TG 16:0_18:1_20:1

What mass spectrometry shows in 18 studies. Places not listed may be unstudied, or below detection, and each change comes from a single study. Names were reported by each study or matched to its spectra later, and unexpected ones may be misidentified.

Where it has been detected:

liver (Mus musculus): 3 studies
MIA PaCa-2 cells (Homo sapiens): 2 studies
right ventricle (Ovis aries): 2 studies
aerial parts (Arabidopsis thaliana): 1 study
head (Drosophila melanogaster): 1 study
HEK293 cells (Homo sapiens): 1 study
bone (Homo sapiens): 1 study
U2OS cells (Homo sapiens): 1 study
blood plasma (Homo sapiens): 1 study
PANC-1 cells (Homo sapiens): 1 study
adipocyte spheroids (Homo sapiens): 1 study
adrenal gland (Mus musculus): 1 study
brain (Mus musculus): 1 study
brown adipose tissue (Mus musculus): 1 study
ear skin (Mus musculus): 1 study
eye (Mus musculus): 1 study
feces (Mus musculus): 1 study
kidney (Mus musculus): 1 study
skeletal muscle (Mus musculus): 1 study
small intestine (Mus musculus): 1 study
testis (Mus musculus): 1 study
white adipose tissue (Mus musculus): 1 study
blood serum (Mus musculus): 1 study
blood plasma (Mus musculus): 1 study
liver tumor (Mus musculus): 1 study
mPDAC1 cells (Mus musculus): 1 study
pancreatic tumor cancer cells (Mus musculus): 1 study
pancreatic cancer cells (Mus musculus): 1 study

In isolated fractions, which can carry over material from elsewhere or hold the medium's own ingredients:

skeletal muscle, mitochondria (Mus musculus): 1 study
blood plasma, lipoprotein fractions (Mus musculus): 1 study

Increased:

blood plasma of male C57BL/6 mice; high-fat diet for 10 weeks vs chow diet, both in adult mice: 2.1-fold (n=10)
blood plasma of adult human donors; Alport syndrome vs healthy control: 1.6-fold (n=20)
blood plasma of adult human donors; diabetic kidney disease vs healthy control: 1.7-fold (n=15)
liver of chow-fed mice; hepatocyte-specific Fitm2 knockout vs floxed control: 2-fold (n=5)
human U2OS osteosarcoma cells expressing Dmr-PERK; dimerizer (8 h) vs untreated: 1.8-fold (n=3)
human U2OS osteosarcoma cells expressing Dmr-PERK; dimerizer (24 h) vs untreated: 3-fold (n=3)

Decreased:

plasma of wild male Mozambique tilapia; pansteatitis-affected vs healthy, in males: 2.8-fold (n=13)
liver of 8-10 week old male C57BL/6J mice; Fads2 knockout vs wild type: 1.9-fold (n=3)
KrasG12D; Trp53-null mouse pancreatic ductal adenocarcinoma cells (mPDAC1) cultured in RPMI-1640; lipid-depleted vs lipid-replete serum, in RPMI: 1.9-fold (n=3)
KrasG12D; Trp53-null mouse pancreatic ductal adenocarcinoma cells (mPDAC1) cultured in TIFM; lipid-depleted vs lipid-replete serum, in TIFM: 3.6-fold (n=3)
KrasG12D; Trp53-null mouse pancreatic ductal adenocarcinoma cells (mPDAC1) cultured in TIFM supplemented with 1.149 mM arginine; lipid-depleted vs lipid-replete serum, in TIFM + arginine: 1.6-fold (n=3)